**Homo sapiens CHRDL2 Chordin-like protein 2**

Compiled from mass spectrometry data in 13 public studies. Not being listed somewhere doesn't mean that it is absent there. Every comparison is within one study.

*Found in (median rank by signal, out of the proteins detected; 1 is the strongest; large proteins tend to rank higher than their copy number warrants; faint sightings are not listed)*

  breast milk | rank 28 of 270 (2 studies, 18 to 39)
  inner annulus fibrosus | rank 86 of 970 (1 study)
  nucleus pulposus | rank 97 of 830 (1 study)
  NP/inner annulus fibrosus | rank 110 of 990 (1 study)
  outer annulus fibrosus | rank 240 of 1500 (1 study)
  amniotic fluid | rank 580 of 1700 (2 studies, 550 to 610)
  articular cartilage | rank 1300 of 3800 (2 studies, 150 to 2500)
  choroid plexus organoids | rank 4100 of 6300 (1 study)

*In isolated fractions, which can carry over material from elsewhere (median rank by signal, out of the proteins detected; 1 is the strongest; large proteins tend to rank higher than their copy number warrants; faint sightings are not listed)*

  osteochondral explant culture medium, culture medium | rank 47 of 450 (1 study)
  breast milk, milk serum | rank 41 of 200 (1 study)
  milk, extracellular vesicles | rank 40 of 140 (1 study)

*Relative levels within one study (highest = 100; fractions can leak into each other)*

  fractions of MDA-MB-231 cells: motile vesicles 100, large extracellular vesicles 84, blebbisomes 29

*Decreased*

  COVID-19 patients vs healthy controls — high-abundance-protein-depleted serum from adult humans — 1.4-fold (n=7)
  high-grade (degraded) vs low-grade (intact) cartilage from the same patients — chondrocytes freshly isolated from knee cartilage of people with osteoarthritis — 1.5-fold (n=68)

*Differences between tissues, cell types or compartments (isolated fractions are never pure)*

  MoVes vs small EVs — extracellular vesicles from human MDA-MB-231 breast cancer cells — quantified only in MoVes (n=3)